## 2-oxoglutarate dehydrogenase complex component E1 (ogdha) in Danio rerio

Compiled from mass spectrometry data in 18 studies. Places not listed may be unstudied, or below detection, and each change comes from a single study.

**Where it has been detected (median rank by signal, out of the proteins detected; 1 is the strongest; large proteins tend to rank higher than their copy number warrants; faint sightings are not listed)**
* ventricle	rank 59 of 5000 (1 study)
* atrium	rank 92 of 5300 (1 study)
* heart	rank 73 of 1200 (1 study)
* sperm	rank 280 of 4700 (1 study)
* larval trunk	rank 310 of 5700 (1 study)
* heart ventricle	rank 90 of 440 (1 study)
* heart atrium	rank 150 of 830 (1 study)
* liver	rank 340 of 3000 (2 studies, 200 to 470)
* PAC2 cells	rank 510 of 6400 (1 study)
* larva	rank 270 of 1300 (1 study)
* tectum and habenula	rank 290 of 720 (1 study)
* eye	rank 720 of 2700 (1 study)
* gastrointestinal tract	rank 580 of 1700 (1 study)
* testis	rank 470 of 1100 (1 study)
* embryo	rank 910 of 3800 (3 studies, 420 to 1100)
* medulla oblongata	rank 400 of 580 (1 study)
* endothelial cells	rank 1000 of 2000 (1 study)

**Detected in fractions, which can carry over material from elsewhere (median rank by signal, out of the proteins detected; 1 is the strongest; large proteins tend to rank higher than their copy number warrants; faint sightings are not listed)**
* skeletal muscle, mitochondria	rank 51 of 1100 (1 study)
* retina photoreceptors, outer segments	rank 54 of 1000 (1 study)
* heart ventricle, half-decellularized extracellular matrix	rank 78 of 370 (1 study)
* heart ventricle, decellularized extracellular matrix	rank 85 of 360 (1 study)